Protein content of adult Drosophila melanogaster leg muscle [1-438 of 3507]

Leg muscles were dissected from adult fruit flies and analysed by TMT-labelled mass spectrometry. Like the jump muscle, they are of a tubular contractile type, and they were compared in the study with the fibrillar indirect flight muscles.

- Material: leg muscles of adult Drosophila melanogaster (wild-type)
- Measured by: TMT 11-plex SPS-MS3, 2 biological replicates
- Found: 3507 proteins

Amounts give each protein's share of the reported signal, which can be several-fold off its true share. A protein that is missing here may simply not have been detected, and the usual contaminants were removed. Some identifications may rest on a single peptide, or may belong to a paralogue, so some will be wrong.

Mhc (Myosin heavy chain, isoform T): 4.5%; bt (Bent, isoform F): 3.5%; sls (Sallimus, isoform P): 2.3%; Ca-P60A-RC (Calcium-transporting ATPase): 1.8%; SERCA (Calcium-transporting ATPase): 1.8%; shot (Short stop, isoform H): 1.7%; Act79B (Actin 79B, isoform B): 1.3%; Act88F-RA (RH70883p): 1.2%; Msp300 (Muscle-specific protein 300 kDa, isoform B): 1.2%; Act5C (Actin 5C, isoform E): 1.1%; Act57B-RA (LD47405p): 1.1%; Prm (FI03688p): 0.95%; Argk (Arginine kinase, isoform E): 0.93%; cher (Cheerio, isoform M): 0.71%; Tm2 (Tropomyosin 2, isoform E): 0.69%; Tm2-RC (FI17819p1): 0.65%; up (Upheld, isoform P): 0.57%; Atpalpha-RA (Sodium/potassium-transporting ATPase subunit alpha): 0.56%; Actn (Alpha actinin, isoform G): 0.55%; Q6NNE3 (RH35841p): 0.55%; alpha-Spec (Alpha spectrin, isoform B): 0.54%; up-RG (LP21606p): 0.51%; zormin (Zormin, isoform I): 0.51%; Scp1 (GH15296p): 0.45%; beta-Spec (Spectrin beta chain): 0.43%; trol (Terribly reduced optic lobes, isoform AF): 0.43%; CG10236-RA (Laminin A chain): 0.41%; cora (Coracle, isoform G): 0.38%; RyR (Ryanodine receptor, isoform F): 0.37%; mAcon1 (Aconitate hydratase, mitochondrial): 0.37%.
Mf (Mf5 protein): 0.36%; sesB (Stress-sensitive B, isoform E): 0.36%; CG4898-RF (IP16008p): 0.36%; futsch (Futsch, isoform F): 0.34%; ATPsynbeta (ATP synthase subunit beta): 0.34%; Tm1 (Uncharacterized protein): 0.34%; rhea (Rhea, isoform B): 0.33%; Nc73EF (Neural conserved at 73EF, isoform I): 0.31%; Hsc70-4 (Heat shock protein cognate 4, isoform G): 0.31%; porin (Porin, isoform D): 0.31%; GlyP (Alpha-1,4 glucan phosphorylase): 0.3%; betaTub56D (Tubulin beta chain): 0.29%; Gdh (Glutamate dehydrogenase): 0.27%; K7WKV0 (Tubulin alpha chain): 0.27%; Vinc (Vinculin, isoform B): 0.27%; PCB (Pyruvate carboxylase): 0.26%; Gapdh2 (Glyceraldehyde-3-phosphate dehydrogenase): 0.25%; Lmpt (Limpet, isoform J): 0.25%; sls-RA (MIP35084p1): 0.25%; PMCA (Calcium-transporting ATPase): 0.24%; beta-Spec-RA (GH22816p1): 0.24%; CG1648-RB (FI07350p): 0.23%; Ald-RI (Fructose-bisphosphate aldolase): 0.23%; BcDNA:GH23906 (Uncharacterized protein, isoform T): 0.22%; Idh (Isocitrate dehydrogenase): 0.22%; aspr (Asperous, isoform A): 0.22%; LanB2 (Laminin B2, isoform B): 0.22%; Dmel\CG7409 (CG7409): 0.21%; Zasp52 (Z band alternatively spliced PDZ-motif protein 52, isoform Q): 0.21%; Nrg (Neuroglian, isoform G): 0.21%.
Dmel\CG5177 (Trehalose 6-phosphate phosphatase): 0.21%; wupA-RA (Troponin I): 0.21%; ATPsyn-beta-RA (ATP synthase subunit beta): 0.21%; Adh (Alcohol dehydrogenase): 0.2%; wupA (Troponin I): 0.19%; Gpo1 (Glycerol-3-phosphate dehydrogenase): 0.19%; Mitofilin (MICOS complex subunit MIC60): 0.19%; CG10724-RB (Actin-interacting protein 1): 0.19%; Obsc (GH20492p): 0.19%; Lam (Lamin, isoform B): 0.19%; slgA (Proline dehydrogenase): 0.19%; Mtpalpha (Mitochondrial trifunctional protein alpha subunit, isoform B): 0.19%; Men-b (Malic enzyme): 0.18%; tmn (RE20510p): 0.18%; SmydA-9 (SET and MYND domain containing, arthropod-specific, member 9, isoform A): 0.18%; anon-WO0153538.36 (GM14349p): 0.18%; Zasp66 (Z band alternatively spliced PDZ-motif protein 66, isoform M): 0.18%; CG9297 (RE64616p): 0.18%; wupA-RB (Troponin I): 0.18%; Hsc70-5 (Heat shock protein cognate 5, isoform B): 0.17%; Eno (Enolase, isoform F): 0.17%; Hsc70-3 (Heat shock 70-kDa protein cognate 3, isoform E): 0.17%; Alat (alanine transaminase): 0.17%; P5CDh1 (Multifunctional fusion protein): 0.17%; Dmel\CG1674 (CG1674, isoform L): 0.17%; Hsp83 (Heat shock protein 83, isoform B): 0.16%; Yp1 (Yolk protein 1, isoform B): 0.16%; Mdh2 (Malate dehydrogenase, mitochondrial): 0.16%; Gpdh1 (Glycerol-3-phosphate dehydrogenase): 0.16%; FASN1 (Fatty acid synthase 1, isoform A): 0.16%.
Yp2 (Yolk protein 2, isoform B): 0.16%; UQCR-C1 (Mitochondrial-processing peptidase subunit beta): 0.16%; Gs2 (Glutamine synthetase): 0.16%; kdn-RA (Citrate synthase): 0.16%; ATPsynD (ATP synthase subunit d, mitochondrial): 0.16%; ND75 (RE66734p): 0.16%; Q29QJ2 (IP05065p): 0.15%; Rtnl1 (Reticulon-like protein): 0.15%; Nplp2 (GEO09628p1): 0.15%; Dlat (dihydrolipoyllysine-residue acetyltransferase): 0.15%; 14-3-3zeta (14-3-3zeta, isoform K): 0.15%; Pgk (Phosphoglycerate kinase): 0.15%; E3 (Dihydrolipoyl dehydrogenase): 0.15%; Mpcp1 (Phosphate carrier protein, mitochondrial): 0.15%; A9UNH0 (LP08340p): 0.14%; ScsbetaA (Succinate--CoA ligase): 0.14%; Q29QY4 (Alcohol dehydrogenase): 0.14%; Cpr97Eb (Cuticular protein 97Eb): 0.14%; Moe (Moesin, isoform L): 0.14%; Glts (Glutamate synthase [NADH]): 0.13%; Obp19d (Odorant binding protein 19d): 0.13%; lincRNA.473 (Uncharacterized protein, isoform L): 0.13%; EbpIII (Ejaculatory bulb protein III, isoform B): 0.13%; CAP (CAP, isoform Q): 0.13%; Q9TWZ1 (Protein disulfide-isomerase): 0.13%; Mlp60A (Muscle LIM protein at 60A, isoform B): 0.13%; Vha68-1 (Vacuolar H[+] ATPase 68kD subunit 1, isoform B): 0.13%; COX5B (RH49324p): 0.13%; ERp60 (Protein disulfide-isomerase): 0.13%; CG32355 (Uncharacterized protein, isoform G): 0.13%.
PPO1 (tyrosinase): 0.13%; Aldh (Aldehyde dehydrogenase): 0.12%; eEF1alpha2 (Elongation factor 1-alpha): 0.12%; Vha44 (Vacuolar H[+] ATPase 44kD subunit, isoform F): 0.12%; Vha68-2 (H(+)-transporting two-sector ATPase): 0.12%; Cpr (NADPH--cytochrome P450 reductase): 0.12%; AnxB9 (Annexin): 0.12%; TpnC41C (GEO08241p1): 0.12%; nrv2 (Nervana 2, isoform F): 0.12%; cora-RE (Moesin/ezrin/radixin homolog 1): 0.12%; UQCR-C2 (AT02348p): 0.12%; CG6544 (Uncharacterized protein, isoform H): 0.12%; betaTub60D (Tubulin beta chain): 0.12%; capt (Adenylyl cyclase-associated protein): 0.12%; Vha26 (Vacuolar H[+]-ATPase 26kD subunit, isoform C): 0.12%; Ndg (Nidogen): 0.12%; Pdi (Protein disulfide-isomerase): 0.11%; Pglym78 (Phosphoglycerate mutase): 0.11%; LamC (Lamin C, isoform B): 0.11%; Hsc70-1-RA (AT29089p): 0.11%; Sh3beta (Sh3beta, isoform D): 0.11%; Dhc64C (Dynein heavy chain 64C, isoform G): 0.11%; nrv1 (FI04125p): 0.11%; Cyp1 (Peptidyl-prolyl cis-trans isomerase): 0.11%; CRMP (Dihydropyrimidinase mutant supA4): 0.11%; Cyt-c-p (Cytochrome c proximal, isoform B): 0.11%; 14-3-3epsilon-RD (AT09839p): 0.11%; Vajk2 (RH04334p): 0.11%; Dmel\CG5023 (GH21596p): 0.11%; lost (RH35990p): 0.11%.
Tig (Tiggrin, isoform B): 0.11%; vkg (Viking, isoform A): 0.11%; CG7461-RB (RH10980p): 0.1%; fax (Failed axon connections protein): 0.1%; Mdh1 (Malate dehydrogenase): 0.1%; CG9480 (Uncharacterized protein, isoform A): 0.1%; l(2)01289 (Lethal (2) 01289, isoform F): 0.1%; Bsg (Basigin, isoform G): 0.1%; RIC-3 (RIC3 acetylcholine receptor chaperone, isoform N): 0.1%; sals (Sarcomere length short, isoform B): 0.1%; eEF1alpha1 (GM14559p): 0.1%; Ldsdh1 (Short-chain dehydrogenase/reductase 3): 0.1%; Gabat (Gamma-aminobutyric acid transaminase, isoform A): 0.1%; C7LA94 (FI05241p): 0.1%; Fas1 (Fasciclin 1, isoform C): 0.1%; C7LA95 (FI05817p): 0.1%; jbug (Jitterbug, isoform M): 0.1%; TER94-RC (AT24528p): 0.1%; Ank (Ankyrin, isoform B): 0.099%; Chc (Clathrin heavy chain): 0.099%; Acaa (HL08109p): 0.099%; Vha55 (Vacuolar H[+]-ATPase 55kD subunit, isoform C): 0.099%; Tkt (transketolase): 0.099%; bsf (Bicoid mRNA stability factor): 0.098%; Ppn-RC (GH25513p): 0.098%; Acsl (Acyl-CoA synthetase long-chain, isoform C): 0.097%; His1:CG33807 (Histone H1): 0.097%; AOX3 (Aldehyde oxidase 3, isoform A): 0.096%; D5AEK2 (glycerol-3-phosphate dehydrogenase (NAD(+))): 0.095%; coro (Coronin): 0.093%.
Mpcp2 (Phosphate carrier protein, mitochondrial): 0.093%; Dmel\CG5355 (Prolyl endopeptidase): 0.093%; CG8113 (Uncharacterized protein, isoform G): 0.093%; Cam-RB (AT15141p): 0.093%; Dmel\CG5028 (Isocitrate dehydrogenase (NAD(+)) 3 non-catalytic subunit gamma, isoform D): 0.092%; betaTub97EF (Tubulin beta chain): 0.092%; RpS3 (Ribosomal protein S3, isoform B): 0.09%; JYalpha (Sodium/potassium-transporting ATPase subunit alpha): 0.09%; H7BWR6 (Malic enzyme): 0.09%; CG1633 (CG1633): 0.09%; Cpr65Au (Cuticular protein 65Au, isoform A): 0.09%; Dp1 (Dodeca-satellite-binding protein 1, isoform A): 0.089%; Cont-RA (RT02589p): 0.088%; tpi (Triosephosphate isomerase): 0.088%; Men (Malic enzyme): 0.088%; CG12262 (Medium-chain specific acyl-CoA dehydrogenase, mitochondrial): 0.088%; Q6BCZ0 (CG7415): 0.088%; regucalcin (Regucalcin homologue): 0.087%; CG9485-RB (SD23689p): 0.087%; zip (Zipper, isoform F): 0.087%; dlg1 (Discs large 1, isoform R): 0.087%; Gp93 (Glycoprotein 93): 0.087%; eEF1gamma (Elongation factor 1-gamma): 0.087%; Gdi (Rab GDP dissociation inhibitor): 0.086%; Idgf6 (Imaginal disc growth factor 6, isoform B): 0.086%; Jhbp13 (GH20621p): 0.086%; tmod (FI20012p1): 0.086%; UGP (UTP--glucose-1-phosphate uridylyltransferase): 0.086%; Oscp (Oligomycin sensitivity conferral protein): 0.085%; Treh (Trehalase): 0.085%.
Glt (Glutactin, isoform D): 0.085%; hts (Hu li tai shao, isoform O): 0.085%; TppII (Tripeptidyl-peptidase II, isoform F): 0.085%; Apoltp (Apolipoprotein lipid transfer particle): 0.084%; Etf-QO (Electron transfer flavoprotein-ubiquinone oxidoreductase, isoform A): 0.084%; Tep3 (TEP1-F): 0.084%; TpnC25D (Troponin C at 25D, isoform B): 0.084%; Q7M3K1 (Tubulin beta-1 chain): 0.083%; mys (Integrin beta): 0.083%; mEFTu1 (Elongation factor Tu): 0.083%; Calr (Calreticulin): 0.082%; Dmel\CG30069 (SAXO downstream of blistered): 0.082%; Ak1 (Adenylate kinase 1): 0.082%; Stip1 (Stress-induced-phosphoprotein 1): 0.081%; BcDNA:GH10614 (IP10737p): 0.081%; Sod1 (Superoxide dismutase): 0.081%; BEST:GH12586 (IP01061p): 0.08%; Cyp313a1-RA (MIP05930p): 0.08%; Dmel\CG8547 (Uncharacterized protein, isoform C): 0.079%; Pfk-RB (ATP-dependent 6-phosphofructokinase): 0.079%; Dmel\CG11835 (Transcription factor BTF3): 0.079%; Tep4 (Thioester-containing protein 4, isoform A): 0.078%; Cpr67B (Cuticular protein 67B): 0.078%; Amph (Amphiphysin, isoform B): 0.078%; ND-42 (NADH dehydrogenase [ubiquinone] 1 alpha subcomplex subunit 10, mitochondrial): 0.077%; Nrx (RE18634p): 0.077%; Pfk-RC (ATP-dependent 6-phosphofructokinase): 0.077%; Mtpbeta (acetyl-CoA C-acyltransferase): 0.076%; A0A1B2AL87 (GEO04249p1): 0.076%; Afg3l2 (AFG3 like matrix AAA peptidase subunit 2, isoform A): 0.076%.
Dmel\CG2852 (Peptidyl-prolyl cis-trans isomerase): 0.076%; Ilk (Integrin linked kinase, isoform A): 0.075%; Pdha (Pyruvate dehydrogenase E1 component subunit alpha): 0.075%; Sap-r (BcDNA.GH08312): 0.075%; Fum1 (fumarate hydratase): 0.075%; Prx5 (Peroxiredoxin-5): 0.075%; ScpX (Sterol carrier protein x): 0.075%; CG13774 (Uncharacterized protein, isoform B): 0.075%; Psa (Puromycin-sensitive aminopeptidase): 0.074%; Rop (Ras opposite, isoform B): 0.074%; Dmel\CG10237 (MIP27352p): 0.072%; COX6B (Cytochrome c oxidase subunit): 0.072%; ND-MLRQ (GEO09626p1): 0.072%; CG6904-RA (Glycogen [starch] synthase): 0.071%; Uba1 (E1 ubiquitin-activating enzyme): 0.071%; Phb2 (Prohibitin 2, isoform E): 0.071%; CCT8 (Chaperonin containing TCP1 subunit 8): 0.071%; Ssadh (Succinate-semialdehyde dehydrogenase): 0.071%; Cpr100A (Cuticular protein 100A): 0.07%; dnc (Phosphodiesterase): 0.07%; COX5A (Cytochrome c oxidase subunit 5A, isoform C): 0.07%; Fer2LCH (Ferritin): 0.07%; Phgdh (GH03305p): 0.069%; Aldh-III (Aldehyde dehydrogenase): 0.069%; ND-PDSW (CG8844 protein): 0.069%; Hex-A (Phosphotransferase): 0.069%; CG5355 (Prolyl endopeptidase): 0.068%; Mcr (LD23292p): 0.068%; Past1 (AT21416p): 0.068%; Cndp2 (Carnosine dipeptidase 2, isoform A): 0.068%.
Ar1 (Aldo-keto reductase 1B): 0.068%; Dmel\CG5973 (HL01515p): 0.068%; Idh3b (Isocitric dehydrogenase subunit beta): 0.067%; CG7834 (GH14462p): 0.067%; Dmel\CG15201 (GEO11412p1): 0.067%; Pep (Protein on ecdysone puffs, isoform D): 0.066%; ND-24 (NADH dehydrogenase (Ubiquinone) 24 kDa subunit, isoform A): 0.066%; by (Blistery, isoform A): 0.066%; Gel (Gelsolin, isoform J): 0.066%; ND-49 (Complex I-49kD): 0.065%; Dmel\CG3961 (Long-chain-fatty-acid--CoA ligase): 0.065%; RpS4 (40S ribosomal protein S4): 0.065%; Syp (Syncrip, isoform J): 0.064%; PHGPx (Glutathione peroxidase): 0.064%; wal (Walrus, isoform A): 0.064%; Hpd (4-hydroxyphenylpyruvate dioxygenase): 0.064%; COX4 (Cytochrome c oxidase subunit 4, isoform A): 0.063%; CCT7 (T-complex protein 1 subunit eta): 0.063%; Dmel\CG8888 (GH26015p): 0.063%; Ppn-RG (MIP27932p): 0.063%; CG9901 (Actin-related protein 2): 0.062%; GH07925p (Short/branched chain specific acyl-CoA dehydrogenase, mitochondrial): 0.062%; TepII (Thiolester containing protein II, isoform E): 0.062%; LManII (Alpha-mannosidase): 0.061%; Aats-ala-RB (Alanine--tRNA ligase): 0.061%; RpL5 (Ribosomal protein L5, isoform G): 0.061%; Cp1-RC (RE21773p): 0.061%; Idgf4 (Imaginal disc growth factor 4, isoform C): 0.06%; atl (Atlastin, isoform C): 0.06%; VhaSFD (V-type proton ATPase subunit H): 0.06%.
Cpr49Aa (Cuticular protein 49Aa): 0.06%; Cyt-c1 (Cytochrome c1, isoform A): 0.06%; Rpn1 (26S proteasome non-ATPase regulatory subunit 2): 0.06%; Mecr (Enoyl-[acyl-carrier-protein] reductase, mitochondrial): 0.06%; Cpr73D (Cuticular protein 73D, isoform B): 0.06%; Dmel\CG31195 (MIP05539p): 0.06%; Dmel\CG14445 (MIP03678p): 0.059%; Opa1 (Optic atrophy 1, isoform C): 0.059%; Vha100-2 (V-type proton ATPase subunit a): 0.059%; aru (Ubiquitin-ribosomal protein eS31 fusion protein): 0.059%; Dlst (Dihydrolipoyllysine-residue succinyltransferase component of 2-oxoglutarate dehydrogenase complex, mitochondrial): 0.059%; Dmel\CG7470 (Delta-1-pyrroline-5-carboxylate synthase): 0.058%; CG6020-RA (NADH dehydrogenase [ubiquinone] 1 alpha subcomplex subunit 9, mitochondrial): 0.058%; Asph (Aspartyl beta-hydroxylase, isoform H): 0.058%; metro (Menage a trois, isoform D): 0.058%; Cpr47Ef (Cuticular protein 47Ef, isoform C): 0.057%; CG10737 (GM13116p): 0.057%; Hml (Hemolectin, isoform B): 0.057%; Sod2 (Superoxide dismutase): 0.057%; CG1910 (RE05782p): 0.057%; RpL40 (Ubiquitin-ribosomal protein eL40 fusion protein): 0.057%; Acp65Aa (Cuticle protein ACP65A): 0.056%; Pdhb (Pyruvate dehydrogenase E1 component subunit beta, mitochondrial): 0.056%; eIF4G1 (Eukaryotic translation initiation factor 4G1, isoform B): 0.056%; ReepB (Receptor expression-enhancing protein): 0.056%; Cyp4d21 (GH25251p): 0.056%; CCT6 (Chaperonin containing TCP1 subunit 6): 0.055%; A0A1B2AKQ4 (GEO10457p1): 0.055%; CG11779 (Mitochondrial import inner membrane translocase subunit TIM44): 0.055%; 10737 (Uncharacterized protein, isoform O): 0.055%.
Dmel\CG6225 (RE14195p): 0.055%; Hsc70Cb (Hsc70Cb, isoform A): 0.055%; 150697_at (Uncharacterized protein, isoform A): 0.054%; Pp2A-29B (Protein phosphatase 2A at 29B, isoform C): 0.054%; Gyg (Glycogenin, isoform E): 0.054%; Dmel\CG10550 (Uncharacterized protein, isoform B): 0.054%; l(2)37Cc (Lethal (2) 37Cc, isoform D): 0.054%; Got2 (Aspartate aminotransferase): 0.054%; dHspB8 (LD37169p): 0.053%; Pka-R1 (Protein kinase, cAMP-dependent, regulatory subunit type 1, isoform X): 0.053%; RpL3-RA (LP14077p): 0.053%; Sap47 (Synapse-associated protein 47kD, isoform K): 0.053%; EG:25E8.1 (EG:25E8.1 protein): 0.053%; Rack1 (Receptor of activated protein kinase C 1, isoform C): 0.053%; UQCR-Q (Cytochrome b-c1 complex subunit 8): 0.053%; Prx3 (Thioredoxin-dependent peroxide reductase, mitochondrial): 0.053%; Rpt1 (26S proteasome regulatory complex subunit p48B): 0.053%; ps (RNA-binding protein Pasilla): 0.053%; BcDNA:RH19933 (Uncharacterized protein, isoform M): 0.052%; Cbp53E (Calbindin 53E, isoform B): 0.052%; Fim (Fimbrin): 0.052%; cv-d (Crossveinless d): 0.052%; RpS2 (Ribosomal protein S2, isoform B): 0.052%; TyrRS (Tyrosine--tRNA ligase): 0.052%; anon-WO0172774.89 (Uncharacterized protein, isoform A): 0.052%; Sccpdh1 (AT14148p): 0.052%; Chchd3 (Coiled-coil-helix-coiled-coil-helix domain containing 3): 0.051%; RpS19a (Ribosomal protein S19a, isoform C): 0.051%; Dmel\CG5080 (LD34147p): 0.051%; mAcon2 (Aconitate hydratase, mitochondrial): 0.051%.
cype (Cyclope, isoform A): 0.051%; Rpn2 (26S proteasome non-ATPase regulatory subunit 1): 0.051%; vig (LD07162p): 0.051%; Dmel\CG13887 (Endoplasmic reticulum transmembrane protein): 0.05%; ringer (Ringmaker, isoform B): 0.05%; CG5946 (NADH-cytochrome b5 reductase): 0.05%; CG8163 (Uncharacterized protein, isoform R): 0.05%; CCT2 (Chaperonin containing TCP1 subunit 2): 0.05%; roh (Reduction of Rh1, isoform A): 0.05%; RpL13 (60S ribosomal protein L13): 0.05%; ND-51 (NADH dehydrogenase [ubiquinone] flavoprotein 1, mitochondrial): 0.05%; D6W4L2 (Myosin light chain alkali): 0.05%; RpL7 (Ribosomal protein L7, isoform B): 0.049%; HspB8 (RE23625p): 0.049%; ND-B16.6 (NADH dehydrogenase (Ubiquinone) B16.6 subunit, isoform A): 0.049%; shi (Shibire, isoform L): 0.049%; Hsdl2 (Hydroxysteroid dehydrogenase-like protein 2): 0.049%; Prosalpha6 (Proteasome subunit alpha type): 0.049%; Cg25C-RC (RE33133p): 0.049%; Echs1 (Probable enoyl-CoA hydratase, mitochondrial): 0.049%; MSBP (LD12946p): 0.049%; Dmel\CG8993 (GEO01508p1): 0.049%; Dmel\CG3609 (Trans-1,2-dihydrobenzene-1,2-diol dehydrogenase): 0.049%; CCT3 (T-complex protein 1 subunit gamma): 0.049%; CaMKII (Calcium/calmodulin-dependent protein kinase II, isoform E): 0.048%; Tsf2 (Transferrin 2): 0.048%; Rpt2 (Regulatory particle triple-A ATPase 2, isoform B): 0.048%; UQCR-14 (Cytochrome b-c1 complex subunit 7): 0.048%; RpL7A (Ribosomal protein L7A, isoform E): 0.048%; Df31 (Anon1A4): 0.048%.
eIF-4a-RD (Eukaryotic initiation factor 4A): 0.048%; Dmel\CG18135 (Uncharacterized protein, isoform C): 0.047%; FAMeT (Farnesoic acid O-methyl transferase domain-containing protein): 0.047%; RpL23A (Ribosomal protein L23a): 0.047%; Q1RKX0 (IP13374p): 0.047%; Ahcy (Adenosylhomocysteinase): 0.047%; A0A0U3SHB6 (Carboxylic ester hydrolase): 0.047%; ATPCL (ATP-citrate synthase): 0.047%; CCT4 (T-complex protein 1 subunit delta): 0.047%; CG5618 (dipeptidyl-peptidase III): 0.046%; Mal-B2 (alpha-glucosidase): 0.046%; ND-B17 (GM23292p): 0.046%; bor (Cytoplasmic protein 89BC): 0.046%; Vha68-3 (H(+)-transporting two-sector ATPase): 0.046%; ATPsynbetaL (ATP synthase subunit beta): 0.046%; uif (Uninflatable, isoform C): 0.046%; Dmel\CG3107 (Presequence protease, mitochondrial): 0.046%; Trap1 (Heat shock protein 75 kDa, mitochondrial): 0.046%; osy (Oskyddad, isoform A): 0.046%; Obp56d (FI09203p): 0.046%; ND-23 (NADH dehydrogenase (ubiquinone) 23 kDa subunit): 0.045%; Tg (Transglutaminase, isoform B): 0.045%; GCS2alpha (Glucosidase II subunit alpha): 0.045%; Est-6 (Carboxylic ester hydrolase): 0.045%; Shmt (Serine hydroxymethyltransferase): 0.044%; ND-30 (NADH dehydrogenase [ubiquinone] iron-sulfur protein 3, mitochondrial): 0.044%; ND-13B (NADH dehydrogenase (Ubiquinone) 13 kDa B subunit): 0.044%; dl (Dorsal, isoform F): 0.044%; RpL9 (Ribosomal protein L9, isoform C): 0.044%; alt (Aluminum tubes, isoform A): 0.044%.
Ar5 (LD24679p): 0.044%; ALiX (ALG-2 interacting protein X): 0.044%; CCT1 (Chaperonin containing TCP1 subunit 1, isoform B): 0.044%; eIF3c (Eukaryotic translation initiation factor 3 subunit C): 0.043%; prc (Pericardin): 0.043%; veli (Protein lin-7 homolog): 0.043%; Tsp (Putative thrombospondin): 0.043%; poe (Purity of essence, isoform B): 0.043%; Dmel\CG30382 (Proteasome subunit alpha type): 0.043%; atilla (Atilla, isoform B): 0.043%; CT28495 (GH22994p): 0.043%; CG16936-RA (MIP15314p): 0.042%; CanA-14F (Serine/threonine-protein phosphatase): 0.042%; Dmel\CG2082 (Uncharacterized protein, isoform C): 0.042%; yellow-c (Protein yellow): 0.042%; comt (Comatose, isoform B): 0.042%; RpS18-RB (FI09342p): 0.042%; Nurf-38-RA (FI20112p1): 0.042%.

Sarcomeric proteins and the SERCA calcium pump are the most abundant. Cytoskeletal and junction proteins such as Short stop, Msp300, spectrins, Coracle, Talin (Rhea) and Vinculin are also prominent. The presence of the neuronal protein Futsch suggests that the preparation includes some nerve tissue, which is hard to separate from leg muscle.